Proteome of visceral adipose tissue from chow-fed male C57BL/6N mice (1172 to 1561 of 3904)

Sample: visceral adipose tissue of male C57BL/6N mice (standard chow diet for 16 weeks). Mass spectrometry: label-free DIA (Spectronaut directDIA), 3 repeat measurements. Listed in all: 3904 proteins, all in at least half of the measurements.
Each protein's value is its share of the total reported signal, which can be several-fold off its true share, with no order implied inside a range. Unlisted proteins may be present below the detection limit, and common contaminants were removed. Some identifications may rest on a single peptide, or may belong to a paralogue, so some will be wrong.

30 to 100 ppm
• Acaca [Q5SWU9]
• Acot7 [Q91V12]
• Acsf2 [Q8VCW8]
• Actr1a [P61164]
• Actr2 [P61161]
• Adam3 [F8VQ03]
• Adgre5 [Q9Z0M6]
• Adissp [Q9D1K7]
• Adprs [Q8CG72]
• Adrb3 [P25962]
• Agt [P11859]
• Ahcyl2 [Q68FL4]
• Ahsa1 [Q8BK64]
• Aimp1 [P31230]
• Akr1b7 [P21300]
• Alcam [Q61490]
• Aldh3b2 [E9Q3E1]
• Alpl [P09242]
• Ampd1 [Q3V1D3]
• Ap2b1 [Q9DBG3]
• Ap2m1 [P84091]
• Arhgef7 [Q9ES28]
• Arl3 [Q9WUL7]
• Arl6ip5 [Q8R5J9]
• Arpc5l [Q9D898]
• Arsa [P50428]
• Arsb [P50429]
• Art3 [Q8R2G4]
• As3mt [Q91WU5]
• Asl [Q91YI0]
• Atl3 [Q91YH5]
• Atp1b3 [P97370]
• Atp2b1 [G5E829]
• Atp5f1e [P56382]
• Atp5pb [Q9CQQ7]
• Atp6v1e1 [P50518]
• Auh [Q9JLZ3]
• Bag6 [Q9Z1R2]
• Bclaf1 [Q8K019]
• Bola1 [Q9D8S9]
• Borcs5 [Q9D920]
• Bphl [Q8R164]
• Btd [Q8CIF4]
• Btf3 [Q64152]
• Bub3 [Q9WVA3]
• C1qa [P98086]
• C1qc [Q02105]
• C4b [P01029]
• Capns1 [O88456]
• Cbx3 [P23198]
• Ccar1 [Q8CH18]
• Ccdc25 [Q78PG9]
• Ccdc9 [Q8VC31]
• Cct4 [P80315]
• Cct7 [P80313]
• Cd2ap [Q9JLQ0]
• Celf2 [Q9Z0H4]
• Ces2e [Q8BK48]
• Ces5a [Q6AW46]
• Chchd2 [Q9D1L0]
• Chchd6 [Q91VN4]
• Cimip2a [Q9D4K5]
• Ckmt2 [Q6P8J7]
• Clip1 [Q922J3]
• Clpp [O88696]
• Cltb [Q6IRU5]
• Cmpk2 [Q3U5Q7]
• Cnbp [P53996]
• Cnn1 [Q08091]
• Cnpy2 [Q9QXT0]
• Col12a1 [Q60847]
• Col5a1 [O88207]
• Col5a2 [Q3U962]
• Col6a5 [A6H584]
• Commd10 [Q8JZY2]
• Commd2 [Q8BXC6]
• Copa [Q8CIE6]
• Cope [O89079]
• Copg1 [Q9QZE5]
• Copz1 [P61924]
• Coro7 [Q9D2V7]
• Cpa3 [P15089]
• Cpped1 [Q8BFS6]
• Cpt2 [P52825]
• Creb1 [Q01147]
• Creld1 [Q91XD7]
• Crkl [P47941]
• Crtc1 [Q68ED7]
• Cryzl1 [Q921W4]
• Cse1l [Q9ERK4]
• Cst3 [P21460]
• Cstb [Q62426]
• Ctsa [P16675]
• Ctsh [P49935]
• Ctss [O70370]
• Ctsz [Q9WUU7]
• Cuta [Q9CQ89]
• Cutc [Q9D8X1]
• Cuzd1 [P70412]
• Cwc15 [Q9JHS9]
• Cwh43 [Q91YL7]
• Cyfip2 [Q5SQX6]
• Czib [Q8BHG2]
• Dad1 [P61804]
• Dap [Q91XC8]
• Dctn1 [O08788]
• Dctn5 [Q9QZB9]
• Dctn6 [Q9WUB4]
• Dcxr [Q91X52]
• Dhrs11 [Q3U0B3]
• Dlg1 [Q811D0]
• Dnaja1 [P63037]
• Dnajb6 [O54946]
• Dnpep [Q9Z2W0]
• Dpep3 [Q9DA79]
• Dync1i2 [O88487]
• Dync1li2 [Q6PDL0]
• Eci1 [P42125]
• Efhd2 [Q9D8Y0]
• Eif2a [Q8BJW6]
• Eif2b5 [Q8CHW4]
• Eif3f [Q9DCH4]
• Eif3h [Q91WK2]
• Eif4a1 [P60843]
• Eif5 [P59325]
• Emc2 [Q9CRD2]
• Eno3 [P21550]
• Ephx1 [Q9D379]
• Eps15l1 [Q60902]
• Erlec1 [Q8VEH8]
• Esd [Q9R0P3]
• F12 [Q80YC5]
• Fahd2a [Q3TC72]
• Fau [P62862]
• Fcn1 [O70165]
• Fdxr [Q61578]
• Fermt2 [Q8CIB5]
• Fgf1 [P61148]
• Fkbp4 [P30416]
• Flot2 [Q60634]
• Fxyd1 [Q9Z239]
• Gale [Q8R059]
• Galns [Q571E4]
• Gapdhs [Q64467]
• Gbe1 [Q9D6Y9]
• Gcdh [Q60759]
• Gfer [P56213]
• Gfus [P23591]
• Gga1 [Q8R0H9]
• Gk [Q64516]
• Gmfb [Q9CQI3]
• Gna11 [P21278]
• Gnai1 [B2RSH2]
• Gnai3 [Q9DC51]
• Gnao1 [P18872]
• Gnas [P63094]
• Gpt2 [Q8BGT5]
• Grb2 [Q60631]
• Gspt1 [Q8R050]
• Gsta4 [P24472]
• Gstm5 [P48774]
• H2-Ab1 [P14483]
• H2-Q10 [P01898]
• H2ab1 [Q9CQ70]
• H2ac21 [Q64522]
• H6pd [Q8CFX1]
• Hdgfl2 [Q3UMU9]
• Hdgfl3 [Q9JMG7]
• Hexa [P29416]
• Hgs [Q99LI8]
• Hmbs [P22907]
• Hmga1 [P17095]
• Hnrnpdl [Q9Z130]
• Hs1bp3 [Q3TC93]
• Hspa12a [Q8K0U4]
• Hspb8 [Q9JK92]
• Hsph1 [Q61699]
• Htatip2 [Q9Z2G9]
• Igbp1 [Q61249]
• Igkv5-48 [P01642]
• Inmt [P40936]
• Iscu [Q9D7P6]
• Isoc1 [Q91V64]
• Itih1 [Q61702]
• Itih5 [Q8BJD1]
• Klc1 [O88447]
• Klc4 [Q9DBS5]
• Lama1 [P19137]
• Lgals7 [O54974]
• Lima1 [Q9ERG0]
• Lman1 [Q9D0F3]
• Lpl [P11152]
• Lsm12 [Q9D0R8]
• Macf1 [Q9QXZ0]
• Magt1 [Q9CQY5]
• Man2b1 [O09159]
• Man2b2 [O54782]
• Map1s [Q8C052]
• Marcks [P26645]
• Masp2 [Q91WP0]
• Matr3 [Q8K310]
• Mbnl2 [Q8C181]
• Mcat [Q8R3F5]
• Mcpt4 [P21812]
• Mlec [Q6ZQI3]
• Mmab [Q9D273]
• Mri1 [Q9CQT1]
• Mtdh [Q80WJ7]
• Mustn1 [Q99JI1]
• Myg1 [Q9JK81]
• Myl6 [Q60605]
• Napg [Q9CWZ7]
• Nars1 [Q8BP47]
• Ndufa13 [Q9ERS2]
• Ndufa2 [Q9CQ75]
• Ndufa4 [Q62425]
• Ndufa8 [Q9DCJ5]
• Ndufs5 [Q99LY9]
• Ndufs8 [Q8K3J1]
• Ndufv1 [Q91YT0]
• Ndufv2 [Q9D6J6]
• Necap1 [Q9CR95]
• Nedd4 [P46935]
• Nedd4l [Q8CFI0]
• Nefh [P19246]
• Nherf2 [Q9JHL1]
• Niban1 [Q3UW53]
• Nisch [Q80TM9]
• Nit1 [Q8VDK1]
• Nmi [O35309]
• Nnt [Q61941]
• Nolc1 [E9Q5C9]
• Npepps [Q11011]
• Nudt3 [Q9JI46]
• Ostf1 [Q62422]
• Otud6b [Q8K2H2]
• Oxsr1 [Q6P9R2]
• Ig kappa chain V-V region HP R16.7 (P01644)
• Ig kappa chain V-III region PC 3741/TEPC 111 (P01660)
• Ig alpha chain C region (P01878)
• Ig kappa chain V-II region 17S29.1 (P03976)
• MLV-related proviral Env polyprotein (P10404)
• P4ha1 [Q60715]
• Palm [Q9Z0P4]
• Pals2 [Q9JLB0]
• Pck2 [Q8BH04]
• Pcnp [Q6P8I4]
• Pdzk1 [Q9JIL4]
• Pfas [Q5SUR0]
• Pgghg [Q8BP56]
• Pgm2 [Q7TSV4]
• Pgrmc2 [Q80UU9]
• Phpt1 [Q9DAK9]
• Plcd1 [Q8R3B1]
• Pld3 [O35405]
• Pld4 [Q8BG07]
• Plin3 [Q9DBG5]
• Plp2 [Q9R1Q7]
• Plpp3 [Q99JY8]
• Plxdc2 [Q9DC11]
• Pmm2 [Q9Z2M7]
• Ppic [P30412]
• Ppm1a [P49443]
• Ppm1b [P36993]
• Ppt1 [O88531]
• Prom2 [Q3UUY6]
• Prpf40a [Q9R1C7]
• Prps1 [Q9D7G0]
• Prxl2b [Q9DB60]
• Psmb10 [O35955]
• Psmc2 [P46471]
• Psmd11 [Q8BG32]
• Psmd13 [Q9WVJ2]
• Psmd2 [Q8VDM4]
• Psmd8 [Q9CX56]
• Pspc1 [Q8R326]
• Pter [Q60866]
• Puf60 [Q3UEB3]
• Pym1 [Q8CHP5]
• Qars1 [Q8BML9]
• Qki [Q9QYS9]
• QNG1 [G3X8U3]
• Rab10 [P61027]
• Rala [P63321]
• Raly [Q64012]
• Rap2b [P61226]
• Rbbp4 [Q60972]
• Rbmxl1 [Q91VM5]
• Rcn1 [Q05186]
• Reep6 [Q9JM62]
• Renbp [P82343]
• Rexo2 [Q9D8S4]
• Rnase9 [P60154]
• Rnpep [Q8VCT3]
• Rnps1 [Q99M28]
• Rpl10a [P53026]
• Rpl17 [Q9CPR4]
• Rpl18 [P35980]
• Rpl19 [P84099]
• Rpl26 [P61255]
• Rpl27 [P61358]
• Rpl29 [P47915]
• Rpl30 [P62889]
• Rpl38 [Q9JJI8]
• Rpl4 [Q9D8E6]
• Rpl5 [P47962]
• Rpl7 [P14148]
• Rpn2 [Q9DBG6]
• Rps15a [P62245]
• Rps16 [P14131]
• Rps2 [P25444]
• Rps23 [P62267]
• Rps27l [Q6ZWY3]
• Rps6ka3 [P18654]
• Rtcb [Q99LF4]
• Rtn3 [Q9ES97]
• Sacm1l [Q9EP69]
• Safb [D3YXK2]
• Samm50 [Q8BGH2]
• Sardh [Q99LB7]
• Sec11a [Q9R0P6]
• Sec22b [O08547]
• Septin4 [P28661]
• Serf2 [P84102]
• Set [Q9EQU5]
• Sgce [O70258]
• Sh3kbp1 [Q8R550]
• Shmt2 [Q9CZN7]
• Skic8 [Q9ERF3]
• Slc22a3 [Q9WTW5]
• Slc25a10 [Q9QZD8]
• Slc25a20 [Q9Z2Z6]
• Smoc1 [Q8BLY1]
• Snrpa [Q62189]
• Snrpd2 [P62317]
• Snta1 [Q61234]
• Sntb2 [Q61235]
• Snu13 [Q9D0T1]
• Sort1 [Q6PHU5]
• Spcs2 [Q9CYN2]
• Speg [Q62407]
• Spon1 [Q8VCC9]
• Stoml2 [Q99JB2]
• Strn3 [Q9ERG2]
• Stt3a [P46978]
• Stub1 [Q9WUD1]
• Stx12 [Q9ER00]
• Sumf2 [Q8BPG6]
• Sumo1 [P63166]
• Sumo2 [P61957]
• Supt4h1a [P63271]
• Synm [Q70IV5]
• Tecr [Q9CY27]
• Thnsl2 [Q80W22]
• Tjp2 [Q9Z0U1]
• Tmed10 [Q9D1D4]
• Tmem205 [Q91XE8]
• Tmem263 [Q9DAM7]
• Tmem30a [Q8VEK0]
• Tmod1 [P49813]
• Tollip [Q9QZ06]
• Tomm70 [Q9CZW5]
• Tpm4 [Q6IRU2]
• Trap1 [Q9CQN1]
• Trip10 [Q8CJ53]
• Ttll12 [Q3UDE2]
• Twf2 [Q9Z0P5]
• Txndc12 [Q9CQU0]
• Txndc17 [Q9CQM5]
• Txnrd2 [Q9JLT4]
• U2af2 [P26369]
• Uap1l1 [Q3TW96]
• Ubap2l [Q80X50]
• Ube2m [P61082]
• Ubfd1 [Q78JW9]
• Ubqln2 [Q9QZM0]
• Ubr4 [A2AN08]
• Ubtf [P25976]
• Uchl5 [Q9WUP7]
• Ufd1 [P70362]
• Ugt1a1 [Q63886]
• Uqcrq [Q9CQ69]
• Usp14 [Q9JMA1]
• Vbp1 [P61759]
• Vdac3 [Q60931]
• Wdr77 [Q99J09]
• Wipf1 [Q8K1I7]
• Yars1 [Q91WQ3]
• Ybx3 [Q9JKB3]
• Znf207 [Q9JMD0]